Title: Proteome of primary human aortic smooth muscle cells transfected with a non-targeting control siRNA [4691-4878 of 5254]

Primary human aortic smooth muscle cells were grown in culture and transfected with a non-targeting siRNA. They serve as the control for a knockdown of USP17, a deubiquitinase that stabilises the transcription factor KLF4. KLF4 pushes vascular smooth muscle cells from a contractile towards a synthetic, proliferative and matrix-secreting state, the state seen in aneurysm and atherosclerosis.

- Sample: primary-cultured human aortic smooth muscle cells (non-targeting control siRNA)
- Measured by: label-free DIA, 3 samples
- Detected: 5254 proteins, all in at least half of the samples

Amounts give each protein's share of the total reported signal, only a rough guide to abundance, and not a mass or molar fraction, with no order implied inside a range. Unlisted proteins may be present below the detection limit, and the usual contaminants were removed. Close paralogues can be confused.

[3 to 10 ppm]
Gene name	Accession	Description
ACBD5	Q5T8D3	Acyl-CoA-binding domain-containing protein 5
ACSF2	Q96CM8	Medium-chain acyl-CoA ligase ACSF2, mitochondrial
ACTR8	Q9H981	Actin-related protein 8
AGAP3	Q96P47	Arf-GAP with GTPase, ANK repeat and PH domain-containing protein 3
AKAP11	Q9UKA4	A-kinase anchor protein 11
ALDH1A3	P47895	Retinaldehyde dehydrogenase 3
ANKRD27	Q96NW4	Ankyrin repeat domain-containing protein 27
ANKRD44	Q8N8A2	Serine/threonine-protein phosphatase 6 regulatory ankyrin repeat subunit B
ARHGEF28	Q8N1W1	Rho guanine nucleotide exchange factor 28
ARVCF	O00192	Splicing regulator ARVCF
ASAP3	Q8TDY4	Arf-GAP with SH3 domain, ANK repeat and PH domain-containing protein 3
ATE1	O95260	Arginyl-tRNA--protein transferase 1
BET1L	Q9NYM9	BET1-like protein
BORCS6	Q96GS4	BLOC-1-related complex subunit 6
BTBD2	Q9BX70	BTB/POZ domain-containing protein 2
C7orf25	Q9BPX7	UPF0415 protein C7orf25
CAMK2A	Q9UQM7	Calcium/calmodulin-dependent protein kinase type II subunit alpha
CCDC51	Q96ER9	Mitochondrial potassium channel
CCM2	Q9BSQ5	Cerebral cavernous malformations 2 protein
CCNT1	O60563	Cyclin-T1
CCNY	Q8ND76	Cyclin-Y
CD99L2	Q8TCZ2	CD99 antigen-like protein 2
CEP89	Q96ST8	Centrosomal protein of 89 kDa
CHAC2	Q8WUX2	Glutathione-specific gamma-glutamylcyclotransferase 2
CNTNAP3	Q9BZ76	Contactin-associated protein-like 3
COG2	Q14746	Conserved oligomeric Golgi complex subunit 2
CORO1A	P31146	Coronin-1A
CPNE5	Q9HCH3	Copine-5
CREB3L1	Q96BA8	Cyclic AMP-responsive element-binding protein 3-like protein 1
CROT	Q9UKG9	Peroxisomal carnitine O-octanoyltransferase
CWC27	Q6UX04	Spliceosome-associated protein CWC27 homolog
D2HGDH	Q8N465	D-2-hydroxyglutarate dehydrogenase, mitochondrial
DAG1	Q14118	Dystroglycan 1
DAGLB	Q8NCG7	Diacylglycerol lipase-beta
DCAF5	Q96JK2	DDB1- and CUL4-associated factor 5
DCAF6	Q58WW2	DDB1- and CUL4-associated factor 6
DGCR8	Q8WYQ5	Microprocessor complex subunit DGCR8
DIP2B	Q9P265	Disco-interacting protein 2 homolog B
DNAJC21	Q5F1R6	DnaJ homolog subfamily C member 21
DOCK4	Q8N1I0	Dedicator of cytokinesis protein 4
DPM3	Q9P2X0	Dolichol-phosphate mannosyltransferase subunit 3
DPY19L3	Q6ZPD9	Protein C-mannosyl-transferase DPY19L3
DYM	Q7RTS9	Dymeclin
EHBP1	Q8NDI1	EH domain-binding protein 1
EHMT2	Q96KQ7	Histone-lysine N-methyltransferase EHMT2
EIF1B	O60739	Eukaryotic translation initiation factor 1b
ELMOD2	Q8IZ81	ELMO domain-containing protein 2
EPC1	Q9H2F5	Enhancer of polycomb homolog 1
EPHB1	P54762	Ephrin type-B receptor 1
EXOC6	Q8TAG9	Exocyst complex component 6
FGD1	P98174	FYVE, RhoGEF and PH domain-containing protein 1
FRA10AC1	Q70Z53	Protein FRA10AC1
FRMD4A	Q9P2Q2	FERM domain-containing protein 4A
FTSJ1	Q9UET6	tRNA (cytidine(32)/guanosine(34)-2'-O)-methyltransferase
GDE1	Q9NZC3	Glycerophosphodiester phosphodiesterase 1
GEMIN4	P57678	Gem-associated protein 4
GNAI1	P63096	Guanine nucleotide-binding protein G(i) subunit alpha-1
GRB10	Q13322	Growth factor receptor-bound protein 10
GTF2E2	P29084	Transcription initiation factor IIE subunit beta
GTF2H1	P32780	General transcription factor IIH subunit 1
HAUS1	Q96CS2	HAUS augmin-like complex subunit 1
HAX1	O00165	HCLS1-associated protein X-1
HLTF	Q14527	Helicase-like transcription factor
HMGN1	P05114	Non-histone chromosomal protein HMG-14
IFI35	P80217	Interferon-induced 35 kDa protein
IFT25	Q9Y547	Intraflagellar transport protein 25 homolog
IREB2	P48200	Iron-responsive element-binding protein 2
ITPR2	Q14571	Inositol 1,4,5-trisphosphate-gated calcium channel ITPR2
KCNMA1	Q12791	Calcium-activated potassium channel subunit alpha-1
KIF11	P52732	Kinesin-like protein KIF11
KIF2C	Q99661	Kinesin-like protein KIF2C
LGALS8	O00214	Galectin-8
MAP3K20	Q9NYL2	Mitogen-activated protein kinase kinase kinase 20
MAP4K3	Q8IVH8	Mitogen-activated protein kinase kinase kinase kinase 3
MASTL	Q96GX5	Serine/threonine-protein kinase greatwall
MDP1	Q86V88	Magnesium-dependent phosphatase 1
MED22	Q15528	Mediator of RNA polymerase II transcription subunit 22
MED8	Q96G25	Mediator of RNA polymerase II transcription subunit 8
METTL14	Q9HCE5	N(6)-adenosine-methyltransferase non-catalytic subunit METTL14
MRI1	Q9BV20	Methylthioribose-1-phosphate isomerase
MRPS14	O60783	Small ribosomal subunit protein uS14m
MRPS2	Q9Y399	Small ribosomal subunit protein uS2m
MRPS21	P82921	Small ribosomal subunit protein bS21m
MSH3	P20585	DNA mismatch repair protein Msh3
MTG1	Q9BT17	Mitochondrial ribosome-associated GTPase 1
MTMR14	Q8NCE2	Phosphatidylinositol-3,5-bisphosphate 3-phosphatase MTMR14
MTRR	Q9UBK8	Methionine synthase reductase
MVB12A	Q96EY5	Multivesicular body subunit 12A
MZT2B	Q6NZ67	Mitotic-spindle organizing protein 2B
NAA16	Q6N069	N-alpha-acetyltransferase 16, NatA auxiliary subunit
NDFIP1	Q9BT67	NEDD4 family-interacting protein 1
NEMF	O60524	Ribosome quality control complex subunit NEMF
NOA1	Q8NC60	Nitric oxide-associated protein 1
NOL4L	Q96MY1	Nucleolar protein 4-like
NOTCH1	P46531	Neurogenic locus notch homolog protein 1
NPHP3	Q7Z494	Nephrocystin-3
NRBF2	Q96F24	Nuclear receptor-binding factor 2
NT5C3A	Q9H0P0	Cytosolic 5'-nucleotidase 3A
NUDT19	A8MXV4	Acyl-coenzyme A diphosphatase NUDT19
OGFOD1	Q8N543	Prolyl 3-hydroxylase OGFOD1
OSBPL6	Q9BZF3	Oxysterol-binding protein-related protein 6
PDCD2	Q16342	Programmed cell death protein 2
PDGFC	Q9NRA1	Platelet-derived growth factor C
PEDS1	A5PLL7	Plasmanylethanolamine desaturase 1
PGM2L1	Q6PCE3	Glucose 1,6-bisphosphate synthase
PGPEP1	Q9NXJ5	Pyroglutamyl-peptidase 1
PHKB	Q93100	Phosphorylase b kinase regulatory subunit beta
PIN4	Q9Y237	Peptidyl-prolyl cis-trans isomerase NIMA-interacting 4
PIP4P1	Q86T03	Type 1 phosphatidylinositol 4,5-bisphosphate 4-phosphatase
PIP5K1A	Q99755	Phosphatidylinositol 4-phosphate 5-kinase type-1 alpha
PKP4	Q99569	Plakophilin-4
PLCL1	Q15111	Inactive phospholipase C-like protein 1
PLD1	Q13393	Phospholipase D1
PLXNA3	P51805	Plexin-A3
PNPLA2	Q96AD5	Patatin-like phospholipase domain-containing protein 2
POLD1	P28340	DNA polymerase delta catalytic subunit
POLE3	Q9NRF9	DNA polymerase epsilon subunit 3
POLG	P54098	DNA polymerase subunit gamma-1
POLR1D	P0DPB6	DNA-directed RNA polymerases I and III subunit RPAC2
POLR2D	O15514	DNA-directed RNA polymerase II subunit RPB4
POLR2M	P0CAP2	DNA-directed RNA polymerase II subunit GRINL1A
POP4	O95707	Ribonuclease P protein subunit p29
PPIP5K1	Q6PFW1	Inositol hexakisphosphate and diphosphoinositol-pentakisphosphate kinase 1
PPOX	P50336	Protoporphyrinogen oxidase
PRKACA	P17612	cAMP-dependent protein kinase catalytic subunit alpha
PRKD2	Q9BZL6	Serine/threonine-protein kinase D2
PRMT7	Q9NVM4	Protein arginine N-methyltransferase 7
PRPF39	Q86UA1	Pre-mRNA-processing factor 39
PRPH	P41219	Peripherin
PRPS1	P60891	Ribose-phosphate pyrophosphokinase 1
QSOX2	Q6ZRP7	Sulfhydryl oxidase 2
RAB31	Q13636	Ras-related protein Rab-31
RAB4B	P61018	Ras-related protein Rab-4B
RANBP10	Q6VN20	Ran-binding protein 10
RAPGEF6	Q8TEU7	Rap guanine nucleotide exchange factor 6
RIOX2	Q8IUF8	Ribosomal oxygenase 2
RPF2	Q9H7B2	Ribosome production factor 2 homolog
SARM1	Q6SZW1	NAD(+) hydrolase SARM1
SDE2	Q6IQ49	Splicing regulator SDE2
SETDB1	Q15047	Histone-lysine N-methyltransferase SETDB1
SH3BP2	P78314	SH3 domain-binding protein 2
SH3BP5	O60239	SH3 domain-binding protein 5
SHOC2	Q9UQ13	Leucine-rich repeat protein SHOC-2
SLC25A10	Q9UBX3	Mitochondrial dicarboxylate carrier
SLC39A14	Q15043	Metal cation symporter ZIP14
SLC44A2	Q8IWA5	Choline transporter-like protein 2
SLC49A4	Q96SL1	Solute carrier family 49 member 4
SLC5A6	Q9Y289	Sodium-dependent multivitamin transporter
SLC9A1	P19634	Sodium/hydrogen exchanger 1
SMG6	Q86US8	Telomerase-binding protein EST1A
SMIM29	Q86T20	Small integral membrane protein 29
SPC25	Q9HBM1	Kinetochore protein Spc25
SPG7	Q9UQ90	Mitochondrial inner membrane m-AAA protease component paraplegin
SRGAP1	Q7Z6B7	SLIT-ROBO Rho GTPase-activating protein 1
SRGAP2C	P0DJJ0	SLIT-ROBO Rho GTPase-activating protein 2C
STAMBPL1	Q96FJ0	AMSH-like protease
STK17B	O94768	Serine/threonine-protein kinase 17B
TELO2	Q9Y4R8	Telomere length regulation protein TEL2 homolog
THEM6	Q8WUY1	Protein THEM6
THOC6	Q86W42	THO complex subunit 6
THUMPD1	Q9NXG2	THUMP domain-containing protein 1
TIAM1	Q13009	Rho guanine nucleotide exchange factor TIAM1
TIGAR	Q9NQ88	Fructose-2,6-bisphosphatase TIGAR
TIMMDC1	Q9NPL8	Complex I assembly factor TIMMDC1, mitochondrial
TK1	P04183	Thymidine kinase, cytosolic
TK2	O00142	Thymidine kinase 2, mitochondrial
TMEM245	Q9H330	Transmembrane protein 245
TNPO2	O14787	Transportin-2
TNRC6A	Q8NDV7	Trinucleotide repeat-containing gene 6A protein
TRIM22	Q8IYM9	E3 ubiquitin-protein ligase TRIM22
TRRAP	Q9Y4A5	Transformation/transcription domain-associated protein
TTC17	Q96AE7	Tetratricopeptide repeat protein 17
TXLNG	Q9NUQ3	Gamma-taxilin
UBA7	P41226	Ubiquitin-like modifier-activating enzyme 7
UCK2	Q9BZX2	Uridine-cytidine kinase 2
UQCC1	Q9NVA1	Ubiquinol-cytochrome c reductase complex assembly factor 1
URGCP	Q8TCY9	Up-regulator of cell proliferation
USE1	Q9NZ43	Vesicle transport protein USE1
USP13	Q92995	Ubiquitin carboxyl-terminal hydrolase 13
USP48	Q86UV5	Ubiquitin carboxyl-terminal hydrolase 48
VPS50	Q96JG6	Syndetin
WASF1	Q92558	Actin-binding protein WASF1
WDHD1	O75717	WD repeat and HMG-box DNA-binding protein 1
WDR47	O94967	WD repeat-containing protein 47
WDR89	Q96FK6	WD repeat-containing protein 89
YJU2	Q9BW85	Splicing factor YJU2
ZC3H13	Q5T200	Zinc finger CCCH domain-containing protein 13
ZYG11B	Q9C0D3	Protein zyg-11 homolog B